## Rattus norvegicus Modulator of apoptosis 1 (Moap1) [Q5BJV6]

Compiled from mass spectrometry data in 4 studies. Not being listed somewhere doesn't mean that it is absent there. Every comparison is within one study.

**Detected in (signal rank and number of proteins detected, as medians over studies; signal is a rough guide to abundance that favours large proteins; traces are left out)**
- spermatids	rank 2200 of 4200 (1 study)
- spermatocytes	rank 2400 of 4300 (1 study)
- INS-1E cells	rank 5600 of 10000 (1 study)
- hippocampus	rank 5200 of 8500 (2 studies, 4600 to 5900)

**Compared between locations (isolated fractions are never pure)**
- membrane fraction vs total lysate, in Rattus norvegicus INS-1E cells: 4.8-fold lower (n=3)